**F13I12.120, Thylakoid soluble phosphoprotein, Arabidopsis thaliana [Q9SD66]**

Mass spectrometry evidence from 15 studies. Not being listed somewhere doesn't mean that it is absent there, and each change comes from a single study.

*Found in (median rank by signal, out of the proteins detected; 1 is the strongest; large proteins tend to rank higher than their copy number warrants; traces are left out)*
* leaf — no. 200 of 1400 (7 studies, 57 to 890)
* rosette — no. 1000 of 1600 (1 study)

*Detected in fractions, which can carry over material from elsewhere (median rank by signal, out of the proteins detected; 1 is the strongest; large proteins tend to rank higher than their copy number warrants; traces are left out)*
* leaf, endogenous peptides — no. 11 of 210 (1 study)
* leaf, thylakoid membranes — no. 75 of 1100 (3 studies, 65 to 80)
* leaf apoplast, apoplastic fluid (Arabidopsis thaliana with Albugo laibachii) — no. 600 of 2000 (1 study)

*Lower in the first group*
* simultaneous copper and iron deficiency vs control — rosette leaves of hydroponically grown Arabidopsis thaliana Col-0 plants — quantified only in control (n=4)
* 24 h high light vs control light, wild type — leaves of five-week-old Arabidopsis thaliana plants — 1.8-fold (n=3)
* lincomycin vs untreated, in Col-0 — 6-day-old Arabidopsis thaliana Col-0 seedlings — 90-fold (n=3)
* var1-1 mutant vs wild type, under cold stress at 12 °C — whole Arabidopsis thaliana plants — 14-fold (n=3)